# Glutathione transferase (LOC100282447) in Zea mays

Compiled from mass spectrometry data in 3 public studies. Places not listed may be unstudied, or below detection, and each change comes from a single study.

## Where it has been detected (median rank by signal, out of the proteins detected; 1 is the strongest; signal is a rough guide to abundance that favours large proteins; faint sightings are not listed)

- root  #510 of 5200 (1 study)
- leaf  #580 of 1700 (1 study)
- root (Zea mays with Herbaspirillum seropedicae)  #520 of 1000 (1 study)